# Oxindole

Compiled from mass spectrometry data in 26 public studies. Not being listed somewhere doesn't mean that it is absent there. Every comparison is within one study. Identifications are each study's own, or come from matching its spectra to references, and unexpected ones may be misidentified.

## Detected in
blood plasma (Homo sapiens)	9 studies
blood serum (Mus musculus)	4 studies
feces (Homo sapiens)	2 studies
urine (Homo sapiens)	2 studies
blood plasma (Mus musculus)	2 studies
feces (Mus musculus)	2 studies
feces (microbial community with Homo sapiens)	2 studies
blood serum (Homo sapiens)	1 study
blood serum (Homo sapiens with Plasmodium falciparum)	1 study
liver (Mus musculus)	1 study
colon contents (Mus musculus)	1 study
cecal contents (Mus musculus)	1 study
rumen fluid (Ovis aries)	1 study
blood plasma (Rattus norvegicus)	1 study

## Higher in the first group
week 4 vs week 1 after diagnosis [stool of people with primary Clostridioides difficile infection]: 2.1-fold (n=36)
conventionally raised vs germ-free [feces of adult male C57BL/6J mice]: 36-fold (n=9)

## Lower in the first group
ozone vs air exposure, both on normal drinking water [serum of adult male C57BL/6J mice]: 3-fold (n=8)
antibiotic cocktail vs normal drinking water, both exposed to air [serum of adult male C57BL/6J mice]: 4.4-fold (n=7)
intermittent fasting vs ad libitum feeding, in wild-type mice [liver of adult mice]: 2.4-fold (n=4)